**Saccharomyces cerevisiae YIA6 – Mitochondrial nicotinamide adenine dinucleotide transporter 1 [P40556]**

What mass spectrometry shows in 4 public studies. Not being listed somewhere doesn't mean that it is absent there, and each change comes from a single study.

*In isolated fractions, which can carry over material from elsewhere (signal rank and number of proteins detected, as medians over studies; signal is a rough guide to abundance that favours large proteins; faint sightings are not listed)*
cultured cells, mitochondria: no. 840 of 2800 (1 study)

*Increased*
nitrogen limitation (C/N 50) vs carbon limitation, in Saccharomyces cerevisiae chemostat cultures at dilution rate 0.2 per hour: 1.4× (n=2)

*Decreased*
PSD1 overexpression import stress vs no stress, in whole-cell lysates of W303 yeast expressing V5-Pdr3: 1.8× (n=3)
37 °C vs 23 °C in wild type, in mitochondria isolated from Saccharomyces cerevisiae YPH499 cells: 1.5× (n=4)

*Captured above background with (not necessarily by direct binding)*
intermembrane space APEX vs no APEX, wild type, in streptavidin pull-downs of biotinylated proteins from isolated mitochondria of Saccharomyces cerevisiae: quantified only in WT IMS-APEX (n=4)